**Large ribosomal subunit protein mL45 (mrpl-45), Caenorhabditis elegans**

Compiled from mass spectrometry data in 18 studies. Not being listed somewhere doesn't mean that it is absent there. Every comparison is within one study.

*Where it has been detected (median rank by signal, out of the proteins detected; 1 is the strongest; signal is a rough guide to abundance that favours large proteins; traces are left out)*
- L4 larva: rank 1600 of 6000 (1 study)
- gonad: rank 1200 of 2500 (1 study)
- whole body: rank 1900 of 5200 (6 studies, 1300 to 2100)
- young adult: rank 1900 of 5200 (2 studies, 940 to 2900)
- whole animal: rank 2000 of 5000 (3 studies, 1600 to 3400)
- whole organism: rank 1900 of 3800 (5 studies, 1700 to 2300)
- larva: rank 1900 of 3300 (1 study)

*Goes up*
- L3 larvae (exiting dauer) vs dauer larvae, in whole daf-2(e1370) mutant Caenorhabditis elegans larvae: 4.6x (n=3)

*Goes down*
- day 5 vs day 1 of adulthood, wild type, in whole adult C. elegans worms: 3x (n=4)
- day 15 vs day 1 of adulthood, wild type, in whole adult C. elegans worms: 2.3x (n=4)

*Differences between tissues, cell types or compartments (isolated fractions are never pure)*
- gonad vs intestine, single-worm tissue, in Caenorhabditis elegans: 5.3x higher (n=6)
- gonad vs intestine, tissue pooled from five worms, in Caenorhabditis elegans: 2.2x higher (n=4)